**Glycine max Glutathione S-transferase (GSTU41) [Q9FQE8]**

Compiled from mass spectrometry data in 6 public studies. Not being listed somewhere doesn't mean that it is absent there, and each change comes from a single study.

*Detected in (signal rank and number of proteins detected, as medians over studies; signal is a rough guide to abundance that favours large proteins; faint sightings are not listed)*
seed: rank 330 of 3500 (1 study)
root: rank 650 of 5500 (1 study)
alternative protein food: rank 890 of 4300 (1 study)
leaf: rank 1300 of 4500 (2 studies, 840 to 1900)
tofu: rank 810 of 1300 (1 study)
miso (microbial community with Glycine max): rank 790 of 1200 (1 study)

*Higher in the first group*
low phosphate vs high phosphate [first trifoliate leaves of soybean (Williams 82) seedlings grown hydroponically]: 16× (n=3)